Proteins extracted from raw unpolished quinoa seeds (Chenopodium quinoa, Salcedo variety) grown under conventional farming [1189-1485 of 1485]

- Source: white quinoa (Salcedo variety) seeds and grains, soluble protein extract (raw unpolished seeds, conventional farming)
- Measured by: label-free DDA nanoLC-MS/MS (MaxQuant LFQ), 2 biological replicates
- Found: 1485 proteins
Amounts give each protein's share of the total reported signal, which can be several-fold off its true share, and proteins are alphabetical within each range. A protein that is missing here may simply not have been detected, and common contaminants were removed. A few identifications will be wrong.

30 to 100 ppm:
gene_or_accession,description
XP_021713533.1,"succinate dehydrogenase [ubiquinone] iron-sulfur subunit 3, mitochondrial-like"
XP_021714358.1,soyasapogenol B glucuronide galactosyltransferase-like
XP_021714564.1,uncharacterized protein LOC110682529 isoform X2
XP_021714810.1,uncharacterized protein LOC110682782
XP_021716351.1,"ferredoxin, root R-B2-like"
XP_021716589.1,uncharacterized protein LOC110684435
XP_021717270.1,blue copper protein-like isoform X2
XP_021719709.1,"starch synthase 3, chloroplastic/amyloplastic-like isoform X1"
XP_021719752.1,plant UBX domain-containing protein 4-like
XP_021719755.1,"plastid-lipid-associated protein, chloroplastic-like"
XP_021720177.1,ubiquitin-NEDD8-like protein RUB2
XP_021720193.1,protein-L-isoaspartate O-methyltransferase-like
XP_021720321.1,uncharacterized protein LOC110687972
XP_021720583.1,putative phosphatidylglycerol/phosphatidylinositol transfer protein DDB_G0282179
XP_021720748.1,"alpha-glucan phosphorylase 2, cytosolic"
XP_021720997.1,eukaryotic translation initiation factor 2 subunit alpha homolog
XP_021721449.1,"chorismate mutase 3, chloroplastic-like isoform X1"
XP_021723117.1,"uncharacterized protein At2g34460, chloroplastic-like"
XP_021723764.1,phosphoenolpyruvate carboxylase 1
XP_021723805.1,"50S ribosomal protein L15, chloroplastic-like"
XP_021724621.1,bifunctional bis(5-adenosyl)-triphosphatase/adenylylsulfatase FHIT-like isoform X2
XP_021725043.1,chitinase-3-like protein 1
XP_021725459.1,histone-binding protein N1/N2-like
XP_021726411.1,late embryogenesis abundant protein At3g53040-like
XP_021727279.1,serine carboxypeptidase-like 50
XP_021727572.1,cold shock domain-containing protein 3-like
XP_021727623.1,2-oxoglutarate-dependent dioxygenase DAO-like
XP_021728340.1,"succinate-semialdehyde dehydrogenase, mitochondrial-like"
XP_021730258.1,beta-D-xylosidase 1-like
XP_021732432.1,probable aquaporin PIP1-4
XP_021732698.1,"dihydropyrimidine dehydrogenase (NADP(+)), chloroplastic-like"
XP_021732700.1,V-type proton ATPase catalytic subunit A-like
XP_021733999.1,ras GTPase-activating protein-binding protein 1-like
XP_021734678.1,eukaryotic translation initiation factor 5-like
XP_021735077.1,upstream activation factor subunit UAF30-like
XP_021735307.1,"50S ribosomal protein L23, chloroplastic-like"
XP_021736291.1,3-oxoacyl-[acyl-carrier-protein] reductase 4-like
XP_021737108.1,"chaperone protein dnaJ A7A, chloroplastic-like isoform X2"
XP_021738105.1,"elongation factor G-2, chloroplastic-like"
XP_021738297.1,importin-5-like
XP_021738998.1,protein OPI10 homolog
XP_021739252.1,uncharacterized protein LOC110705658
XP_021740700.1,protein DEK-like
XP_021740843.1,polygalacturonase inhibitor 1-like
XP_021741465.1,"probable lactoylglutathione lyase, chloroplastic"
XP_021741570.1,aldehyde dehydrogenase family 2 member C4-like
XP_021742272.1,probable prefoldin subunit 4
XP_021742748.1,flavonol sulfotransferase-like
XP_021743033.1,adenosine kinase 2-like
XP_021743525.1,probable xyloglucan endotransglucosylase/hydrolase protein 23
XP_021745029.1,protein DDI1 homolog 2-like
XP_021745494.1,2-dehydro-3-deoxyphosphooctonate aldolase 1-like
XP_021746505.1,dolichyl-diphosphooligosaccharide--protein glycosyltransferase subunit 1A-like
XP_021746548.1,cinnamoyl-CoA reductase 2-like
XP_021747601.1,uncharacterized protein LOC110713466
XP_021749810.1,acid phosphatase 1-like
XP_021750374.1,protein transport protein Sec61 subunit gamma-1-like
XP_021750669.1,antiviral protein MAP-like
XP_021752185.1,"50S ribosomal protein L29, chloroplastic-like"
XP_021752244.1,NADH dehydrogenase [ubiquinone] iron-sulfur protein 5-B-like
XP_021753484.1,NADH dehydrogenase [ubiquinone] 1 beta subcomplex subunit 9-like
XP_021754126.1,"carbamoyl-phosphate synthase small chain, chloroplastic-like isoform X2"
XP_021754220.1,probable polygalacturonase
XP_021754544.1,"glyoxylate/succinic semialdehyde reductase 2, chloroplastic-like"
XP_021756289.1,"arginase 1, mitochondrial-like"
XP_021756539.1,glutathione S-transferase-like
XP_021756552.1,phosphomannomutase-like
XP_021756711.1,"ubiquinone biosynthesis protein COQ9, mitochondrial-like"
XP_021757891.1,methylthioribose-1-phosphate isomerase-like
XP_021758035.1,"nucleoid-associated protein At4g30620, chloroplastic-like"
XP_021758039.1,early nodulin-like protein 3
XP_021758244.1,STS14 protein-like
XP_021758462.1,"monothiol glutaredoxin-S14, chloroplastic-like"
XP_021758478.1,thioredoxin H2-like
XP_021759319.1,serine/threonine-protein phosphatase 2A 65 kDa regulatory subunit A beta isoform-like
XP_021760299.1,dynamin-related protein 5A
XP_021760446.1,"dihydrolipoyllysine-residue acetyltransferase component 5 of pyruvate dehydrogenase complex, chloroplastic-like"
XP_021760831.1,"histidine--tRNA ligase, cytoplasmic-like"
XP_021762306.1,eukaryotic translation initiation factor 5B-like
XP_021763252.1,importin subunit alpha-like isoform X2
XP_021763519.1,"allene oxide cyclase, chloroplastic-like"
XP_021763905.1,prefoldin subunit 6-like
XP_021764327.1,"pyruvate kinase isozyme A, chloroplastic-like"
XP_021764639.1,peroxisomal (S)-2-hydroxy-acid oxidase isoform X2
XP_021764768.1,60S acidic ribosomal protein P2A-like
XP_021764963.1,"pyruvate kinase isozyme G, chloroplastic-like"
XP_021765010.1,uncharacterized protein LOC110729576
XP_021765125.1,probable proteasome inhibitor
XP_021765218.1,probable fructokinase-7
XP_021765660.1,acetylornithine deacetylase-like
XP_021766218.1,vacuolar-sorting receptor 4-like
XP_021767987.1,peroxisomal acyl-coenzyme A oxidase 1-like
XP_021769938.1,small nuclear ribonucleoprotein SmD3b-like
XP_021770410.1,thaumatin-like protein
XP_021770918.1,UDP-glucose 6-dehydrogenase 1
XP_021770994.1,"15.7 kDa heat shock protein, peroxisomal-like"
XP_021771405.1,"acetyl-CoA acetyltransferase, cytosolic 1-like"
XP_021773004.1,nuclear transcription factor Y subunit C-3-like
XP_021773189.1,ankyrin-1-like
XP_021773910.1,"trifunctional UDP-glucose 4,6-dehydratase/UDP-4-keto-6-deoxy-D-glucose 3,5-epimerase/UDP-4-keto-L-rhamnose-reductase RHM1"
XP_021775147.1,"dihydrolipoyllysine-residue acetyltransferase component 1 of pyruvate dehydrogenase complex, mitochondrial-like"
XP_021775193.1,annexin D5-like
XP_021775384.1,WD-40 repeat-containing protein MSI2-like
XP_021775925.1,nucleolar protein 56-like
XP_021775927.1,probable aspartyl aminopeptidase
XP_021776254.1,uncharacterized protein LOC110740072

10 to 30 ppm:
gene_or_accession,description
XP_021713883.1,SAL1 phosphatase-like
XP_021714409.1,uncharacterized protein LOC110682385
XP_021714413.1,uncharacterized protein LOC110682390
XP_021715429.1,universal stress protein PHOS34-like
XP_021716282.1,gamma-interferon-inducible lysosomal thiol reductase-like isoform X2
XP_021716574.1,NAD(P)H dehydrogenase (quinone) FQR1-like
XP_021716698.1,ras-related protein RABE1c-like
XP_021717311.1,UDP-glucose:glycoprotein glucosyltransferase-like
XP_021717844.1,uncharacterized protein LOC110685604
XP_021718124.1,probable serine protease EDA2
XP_021718132.1,probable LRR receptor-like serine/threonine-protein kinase At1g34110
XP_021719512.1,COP9 signalosome complex subunit 6a-like
XP_021719816.1,eukaryotic translation initiation factor 4G-like isoform X2
XP_021720447.1,aldehyde dehydrogenase family 7 member B4-like
XP_021720539.1,bifunctional nitrilase/nitrile hydratase NIT4A
XP_021720640.1,serrate RNA effector molecule-like
XP_021720789.1,phosphoribosylamine--glycine ligase-like
XP_021721170.1,ATP sulfurylase 2-like
XP_021722319.1,"pentatricopeptide repeat-containing protein At1g12775, mitochondrial-like"
XP_021722988.1,ubiquitin thioesterase otubain-like
XP_021723057.1,"photosynthetic NDH subunit of lumenal location 5, chloroplastic-like"
XP_021723849.1,serine/threonine-protein phosphatase 2A 65 kDa regulatory subunit A beta isoform-like
XP_021724126.1,"insulin-degrading enzyme-like 1, peroxisomal"
XP_021724139.1,villin-3-like
XP_021724960.1,plasma membrane ATPase 4
XP_021725370.1,pyridoxal phosphate homeostasis protein-like
XP_021725390.1,"S-adenosylmethionine carrier 1, chloroplastic/mitochondrial-like isoform X4"
XP_021725763.1,glycylpeptide N-tetradecanoyltransferase 1-like
XP_021726259.1,protein HEAT-STRESS-ASSOCIATED 32-like
XP_021726936.1,probable prefoldin subunit 2
XP_021728586.1,uncharacterized protein LOC110695668
XP_021728703.1,"fructose-bisphosphate aldolase 3, chloroplastic-like"
XP_021729852.1,serine carboxypeptidase-like 51
XP_021730369.1,probable prefoldin subunit 3
XP_021730777.1,"thioredoxin O2, mitochondrial-like isoform X2"
XP_021731984.1,protein disulfide isomerase-like 1-6
XP_021732391.1,nudix hydrolase 3
XP_021732528.1,multiple inositol polyphosphate phosphatase 1-like isoform X1
XP_021732778.1,serine/threonine protein phosphatase 2A 55 kDa regulatory subunit B beta isoform-like isoform X2
XP_021732884.1,"ubiquinone biosynthesis O-methyltransferase, mitochondrial-like"
XP_021733231.1,importin beta-like SAD2
XP_021733478.1,"glutamate--tRNA ligase, cytoplasmic-like"
XP_021733566.1,oleosin 16.4 kDa-like
XP_021733601.1,glutaredoxin-like
XP_021733627.1,"1-deoxy-D-xylulose 5-phosphate reductoisomerase, chloroplastic-like"
XP_021733645.1,"aldehyde dehydrogenase family 2 member B4, mitochondrial-like"
XP_021733696.1,"betaine aldehyde dehydrogenase, chloroplastic"
XP_021733716.1,GDSL esterase/lipase At5g14450-like
XP_021734208.1,"isovaleryl-CoA dehydrogenase, mitochondrial-like"
XP_021735881.1,alpha-amylase/trypsin inhibitor-like
XP_021736051.1,alpha-mannosidase At3g26720-like isoform X1
XP_021736084.1,probable glutathione S-transferase parA
XP_021736759.1,coatomer subunit delta-like
XP_021736893.1,probable inactive nicotinamidase At3g16190
XP_021737416.1,"pyruvate dehydrogenase E1 component subunit beta-1, mitochondrial isoform X2"
XP_021737514.1,dynamin-2B-like
XP_021737735.1,polypyrimidine tract-binding protein homolog 3-like isoform X2
XP_021739297.1,cycloartenol-C-24-methyltransferase-like
XP_021740593.1,DNA-directed RNA polymerase II subunit RPB2
XP_021740894.1,polygalacturonase inhibitor 1-like
XP_021741489.1,nuclear cap-binding protein subunit 1-like
XP_021742162.1,"rubisco accumulation factor 1.1, chloroplastic-like"
XP_021742494.1,"long chain acyl-CoA synthetase 7, peroxisomal-like"
XP_021742566.1,"ATP-dependent Clp protease proteolytic subunit-related protein 3, chloroplastic-like"
XP_021742584.1,2-methylene-furan-3-one reductase-like
XP_021742598.1,malignant T-cell-amplified sequence 1 homolog isoform X2
XP_021743932.1,histidine-containing phosphotransfer protein 1-like
XP_021744061.1,very-long-chain 3-oxoacyl-CoA reductase 1-like
XP_021744079.1,protein arginine N-methyltransferase 1.5-like
XP_021744488.1,"pentatricopeptide repeat-containing protein At1g80270, mitochondrial-like"
XP_021744563.1,protein EARLY RESPONSIVE TO DEHYDRATION 15-like
XP_021745283.1,beta-catenin-like protein 1
XP_021745570.1,"ATP synthase delta chain, chloroplastic-like"
XP_021745981.1,pentatricopeptide repeat-containing protein At3g49240-like
XP_021746077.1,"4-hydroxy-3-methylbut-2-en-1-yl diphosphate synthase (ferredoxin), chloroplastic-like"
XP_021747277.1,uncharacterized protein LOC110713119 isoform X2
XP_021747694.1,"serine hydroxymethyltransferase, mitochondrial-like"
XP_021748564.1,kunitz-type trypsin inhibitor alpha chain-like
XP_021748798.1,uncharacterized protein LOC110714568
XP_021748852.1,3-phosphoshikimate 1-carboxyvinyltransferase 2
XP_021748900.1,uncharacterized protein LOC110714654
XP_021749042.1,"glycine-rich RNA-binding protein 2, mitochondrial-like"
XP_021749752.1,"NADH dehydrogenase [ubiquinone] iron-sulfur protein 7, mitochondrial-like"
XP_021750037.1,uncharacterized protein LOC110715738
XP_021750557.1,phytochrome-associated serine/threonine-protein phosphatase 1-like
XP_021750587.1,"nicotinate-nucleotide pyrophosphorylase [carboxylating], chloroplastic-like"
XP_021750877.1,phosphoethanolamine N-methyltransferase-like isoform X2
XP_021750986.1,uncharacterized protein LOC110716647
XP_021751143.1,"uroporphyrinogen decarboxylase 1, chloroplastic-like"
XP_021752053.1,binding partner of ACD11 1-like
XP_021752151.1,"NADPH-dependent aldo-keto reductase, chloroplastic-like"
XP_021752331.1,protein FAM136A-like
XP_021752502.1,"flavonol sulfotransferase-like, partial"
XP_021752849.1,TOM1-like protein 1
XP_021752903.1,"thioredoxin-like protein CITRX, chloroplastic"
XP_021753344.1,"phenylalanine--tRNA ligase, chloroplastic/mitochondrial-like"
XP_021753540.1,V-type proton ATPase subunit a3-like
XP_021753630.1,uncharacterized protein LOC110719020
XP_021754074.1,"bifunctional dTDP-4-dehydrorhamnose 3,5-epimerase/dTDP-4-dehydrorhamnose reductase-like"
XP_021754200.1,beta-adaptin-like protein C
XP_021754442.1,germin-like protein
XP_021755127.1,RNA-binding KH domain-containing protein RCF3-like isoform X2
XP_021755626.1,exportin-2-like
XP_021755820.1,protein LHCP TRANSLOCATION DEFECT-like
XP_021755849.1,chalcone--flavonone isomerase-like isoform X2
XP_021756223.1,"dihydrolipoyllysine-residue acetyltransferase component 2 of pyruvate dehydrogenase complex, mitochondrial-like isoform X2"
XP_021756412.1,RGG repeats nuclear RNA binding protein A-like
XP_021756518.1,prolyl endopeptidase-like
XP_021756715.1,uncharacterized protein LOC110721825
XP_021756924.1,14-3-3-like protein GF14 iota
XP_021757375.1,"glyceraldehyde-3-phosphate dehydrogenase GAPCP2, chloroplastic-like isoform X2"
XP_021757493.1,"branched-chain amino acid aminotransferase 2, chloroplastic-like"
XP_021758553.1,uncharacterized protein LOC110723503
XP_021759208.1,uncharacterized protein LOC110724121
XP_021759261.1,mitochondrial uncoupling protein 1-like
XP_021759528.1,"3-dehydroquinate synthase, chloroplastic-like"
XP_021760023.1,"indole-3-glycerol phosphate synthase, chloroplastic-like"
XP_021760050.1,uncharacterized protein LOC110724866
XP_021760163.1,small nuclear ribonucleoprotein SmD1a
XP_021760779.1,methyl-CpG-binding domain-containing protein 11-like
XP_021761594.1,"ribulose-phosphate 3-epimerase, chloroplastic"
XP_021762165.1,U2 small nuclear ribonucleoprotein A-like
XP_021762498.1,isocitrate dehydrogenase
XP_021762687.1,"bifunctional aspartokinase/homoserine dehydrogenase 2, chloroplastic-like"
XP_021763111.1,glutathione S-transferase-like
XP_021763402.1,"uncharacterized protein At4g13200, chloroplastic-like"
XP_021764187.1,splicing factor SF3a60 homolog
XP_021764824.1,COP9 signalosome complex subunit 2
XP_021764996.1,protein SGT1 homolog B-like
XP_021765815.1,RGG repeats nuclear RNA binding protein A-like
XP_021766542.1,"signal recognition particle 54 kDa protein, chloroplastic-like"
XP_021766774.1,putative MO25-like protein At5g47540
XP_021767152.1,desiccation protectant protein Lea14 homolog
XP_021767158.1,reticulon-like protein B4
XP_021767598.1,ubiquitin carboxyl-terminal hydrolase 6-like
XP_021767751.1,heterogeneous nuclear ribonucleoprotein Q-like isoform X2
XP_021767888.1,plant UBX domain-containing protein 10-like
XP_021768134.1,"ribose-phosphate pyrophosphokinase 2, chloroplastic isoform X2"
XP_021768220.1,sm-like protein LSM7
XP_021768251.1,"probable plastid-lipid-associated protein 3, chloroplastic"
XP_021768419.1,monocopper oxidase-like protein SKU5
XP_021768670.1,nitrogen regulatory protein P-II homolog
XP_021768955.1,glycolipid transfer protein 1-like
XP_021769367.1,protein transport protein Sec24-like At3g07100 isoform X2
XP_021769425.1,probable signal peptidase complex subunit 2
XP_021769483.1,peptide-N4-(N-acetyl-beta-glucosaminyl)asparagine amidase A
XP_021769677.1,"bifunctional D-cysteine desulfhydrase/1-aminocyclopropane-1-carboxylate deaminase, mitochondrial-like"
XP_021770023.1,"3-oxoacyl-[acyl-carrier-protein] synthase III, chloroplastic-like"
XP_021770177.1,TOM1-like protein 2
XP_021770251.1,"glutathione reductase, chloroplastic-like isoform X2"
XP_021770790.1,probable acyl-CoA dehydrogenase IBR3
XP_021771518.1,uncharacterized protein LOC110735639
XP_021771629.1,glycine-rich RNA-binding protein RZ1A-like
XP_021771726.1,beta-galactosidase 3-like
XP_021771937.1,serine/arginine-rich SC35-like splicing factor SCL33 isoform X2
XP_021772267.1,"acetolactate synthase small subunit 1, chloroplastic-like"
XP_021772598.1,"probable glucan 1,3-alpha-glucosidase"
XP_021772887.1,desiccation-related protein PCC13-62-like
XP_021773062.1,purple acid phosphatase 8-like
XP_021773154.1,"GDP-mannose 3,5-epimerase 2"
XP_021773172.1,PITH domain-containing protein At3g04780-like
XP_021773396.1,"DNA gyrase subunit A, chloroplastic/mitochondrial-like"
XP_021773453.1,"ABC transporter I family member 6, chloroplastic-like isoform X1"
XP_021773492.1,"phenylalanine--tRNA ligase alpha subunit, cytoplasmic-like"
XP_021773680.1,proton pump-interactor 1-like
XP_021773927.1,uncharacterized protein LOC110737884
XP_021774191.1,stress-response A/B barrel domain-containing protein At5g22580-like
XP_021774209.1,GTP-binding protein YPTM2-like
XP_021774269.1,galactokinase-like
XP_021774447.1,ubiquitin domain-containing protein DSK2b-like
XP_021774711.1,"50S ribosomal protein L18, chloroplastic"
XP_021774730.1,"6,7-dimethyl-8-ribityllumazine synthase, chloroplastic"
XP_021775095.1,COP9 signalosome complex subunit 8-like
YP_009380139.1,AccD (chloroplast)
YP_009380188.1,Ycf1 (chloroplast)
YP_009380203.1,ribosomal protein S2 (chloroplast)
YP_009561128.1,NADH dehydrogenase subunit 9 (mitochondrion)

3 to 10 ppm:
id,name
XP_021716804.1,"enoyl-[acyl-carrier-protein] reductase, mitochondrial-like"
XP_021718085.1,60S ribosomal protein L18a
XP_021720398.1,uncharacterized protein LOC110688036
XP_021726612.1,protein MOTHER of FT and TFL1-like
XP_021729495.1,acetyl-CoA carboxylase 1-like
XP_021737511.1,uncharacterized protein At5g49945-like
XP_021739774.1,ATPase ASNA1 homolog
XP_021741344.1,AP-1 complex subunit gamma-2-like
XP_021749139.1,xyloglucan endotransglucosylase/hydrolase 2-like
XP_021749969.1,cathepsin B-like protease 2
XP_021753285.1,"glutamate--tRNA ligase, chloroplastic/mitochondrial-like"
XP_021759030.1,65-kDa microtubule-associated protein 1-like
XP_021772977.1,"glutathione synthetase, chloroplastic"

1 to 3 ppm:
id,protein
XP_021750635.1,uncharacterized protein LOC110716325 isoform X3